## Trypanosoma cruzi Short-chain dehydrogenase (C4B63_2g43)

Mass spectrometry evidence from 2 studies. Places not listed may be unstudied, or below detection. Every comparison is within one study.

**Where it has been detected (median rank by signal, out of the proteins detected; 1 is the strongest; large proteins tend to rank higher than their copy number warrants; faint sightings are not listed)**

- trypomastigotes	#1100 of 2300 (1 study)
- cultured cells	#1700 of 3200 (1 study)

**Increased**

- metacyclic trypomastigotes vs epimastigotes, in Trypanosoma cruzi Sylvio X10 metacyclic trypomastigotes purified from culture vs Trypanosoma cruzi Sylvio X10 epimastigotes from axenic culture: 2.1-fold (n=4)